== CTHT_0030170, AMP-dependent synthetase/ligase domain-containing protein, Chaetomium thermophilum ==

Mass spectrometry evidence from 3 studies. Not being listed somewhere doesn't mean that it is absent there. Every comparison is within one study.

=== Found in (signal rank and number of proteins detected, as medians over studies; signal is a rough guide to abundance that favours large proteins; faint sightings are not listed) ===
- mycelium; no. 140 of 3700 (1 study)
- cultured cells; no. 410 of 5000 (1 study)

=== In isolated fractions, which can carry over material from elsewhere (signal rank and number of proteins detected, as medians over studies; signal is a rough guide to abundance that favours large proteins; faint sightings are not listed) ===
- cultured cells, high-molecular-weight SEC fractions; no. 230 of 3000 (1 study)